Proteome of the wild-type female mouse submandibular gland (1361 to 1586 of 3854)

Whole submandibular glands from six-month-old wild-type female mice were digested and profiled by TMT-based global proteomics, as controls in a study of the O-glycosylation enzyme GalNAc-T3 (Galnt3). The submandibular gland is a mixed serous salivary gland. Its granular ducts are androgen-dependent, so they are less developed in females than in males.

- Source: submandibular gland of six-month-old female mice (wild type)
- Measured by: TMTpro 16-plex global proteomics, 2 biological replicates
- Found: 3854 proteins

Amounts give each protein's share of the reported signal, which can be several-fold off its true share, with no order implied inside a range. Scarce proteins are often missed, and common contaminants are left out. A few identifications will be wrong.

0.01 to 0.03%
- Abcd3
- Abi1
- Acad10
- Acat2
- Acot9
- Acsl5
- Add1
- Adss2
- Agt
- Akr1b7
- Ano1
- Ap2a2
- Ap2m1
- Apex1
- Apoo
- Arfgap2
- Arhgef10l
- Asrgl1
- Atp5f1d
- Atp5if1
- Atp5mj
- Atp6v0d1
- Bag3
- Bpnt2
- Brk1
- C1galt1
- Cbr4
- Ccar1
- Ccs
- Cdc42bpb
- Cfb
- Chmp1b1
- Chmp5
- Cluh
- Cnn3
- Cog3
- Cog5
- Col14a1
- Copg2
- Cops2
- Cops3
- Cops6
- Cox6a1
- Cracr2a
- Cryl1
- Ctbp1
- Cul3
- Cyp20a1
- Ddah2
- Dpep1
- Dync1li2
- Dynll1
- Eftud2
- Eif2b5
- Epb41l1
- Ephx2
- Erbin
- Erh
- Ero1b
- F11r
- F13a1
- Farp2
- Fdxr
- Fis1
- Flot2
- Fxr1
- G3bp2
- Gak
- Galk2
- Gbe1
- Gmfb
- Gpt2
- Gtf2i
- H3-3a
- Hagh
- Hdhd2
- Hgs
- Hint2
- Hnrnpll
- Hook1
- Hsph1
- Isoc1
- Ist1
- Itih1
- Itpa
- Kif21a
- Klhdc7a
- Lamp1
- Larp1
- Larp4
- Lin7c
- Lmf1
- Lrrc47
- Macrod1
- Map2k2
- Mapt
- Marcks
- Mdp1
- Mpc2
- Mpi
- Msi2
- Myo10
- Nceh1
- Ndufb6
- Nhsl3
- Nlrx1
- Npc2
- Nqo2
- Nras
- Nudt21
- Nup93
- Odr4
- Os9
- Otub1
- Oxsr1
- Ig kappa chain V-II region 26-10 (P01631)
- Ig gamma-3 chain C region (P03987)
- Pam
- Papss1
- Pdcd6
- Pdk1
- Pfdn6
- Pigr
- Pitpnb
- Pkp3
- Plin4
- Pmpca
- Ppid
- Ppp5c
- Prps1
- Psmb5
- Psmd14
- Ptbp3
- Ptges2
- Ptgfrn
- Ptgr2
- Puf60
- Rab27a
- Rab3gap2
- Rab5c
- Rala
- Rcn2
- Rer1
- Rhog
- Rras
- Rufy1
- S100a1
- S100a10
- Sae1
- Sap18
- Sar1a
- Sarnp
- Scrib
- Selenof
- Sephs1
- Serpina6
- Serpinc1
- Sf3a1
- Sf3a3
- Sh3glb1
- Slc1a5
- Slc26a2
- Smarcc2
- Sncg
- Snrpa1
- Sntb2
- Snx3
- Snx5
- Sptb
- Srrm2
- Ssrp1
- Stat1
- Strn3
- Stx6
- Surf4
- Syap1
- Tcaf2
- Tcn2
- Tial1
- Timm13
- Timm50
- Tinagl1
- Tln2
- Tmed5
- Tmem109
- Tnks1bp1
- Txndc17
- Uba3
- Ubap2l
- Vamp8
- Vps29
- Vps4b
- Wasf2
- Xdh
- Zc3h15
- Zmpste24

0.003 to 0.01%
- Acacb
- Add3
- Ak1
- Atp6v1c1
- Atp6v1h
- Capza1
- Ckap5
- Cnot1
- Coasy
- Cog1
- Cog4
- Col4a1
- Cpq
- Cyrib
- Gga1
- Gpx4
- H2ac21
- Kyat1
- Lxn
- Me3
- Palld
- Pdcd5
- Pfkp
- Prkacb
- Ptpa
- Skic8
- Srp14
- Stxbp2
- Ufsp2
- Usp7